psrA Transcriptional regulator PsrA in Pseudomonas aeruginosa

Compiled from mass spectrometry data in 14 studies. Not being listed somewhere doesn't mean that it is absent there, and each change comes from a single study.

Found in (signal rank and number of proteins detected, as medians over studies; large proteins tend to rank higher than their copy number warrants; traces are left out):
cultured cells (Pseudomonas aeruginosa with Pseudomonas phage WCHPA-P1) [#900 of 3400 (1 study)]
cultured cells (Pseudomonas aeruginosa with Pseudomonas phage phiKZ) [#1400 of 3300 (1 study)]
cultured cells [#1400 of 3100 (10 studies, middle half 1300 to 1500)]
pellicle biofilm [#1200 of 1800 (1 study)]
intracellular in epithelial cells (Pseudomonas aeruginosa with Homo sapiens) [#2100 of 4200 (1 study)]

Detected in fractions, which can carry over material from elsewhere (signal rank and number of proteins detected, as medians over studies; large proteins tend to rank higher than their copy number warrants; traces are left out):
cultured cells, extracellular vesicles [#230 of 1800 (1 study)]

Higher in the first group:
oxaborole-resistant mutant 11 vs wild type — Pseudomonas aeruginosa cultured in LB medium to early stationary phase — 1.8-fold (n=4)

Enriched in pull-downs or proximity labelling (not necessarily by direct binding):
heme probe IW39 vs DMSO, cells grown in minimal medium — probe-labelled, biotin-enriched proteins from Pseudomonas aeruginosa PAO1 cells — 2.9-fold (n=4)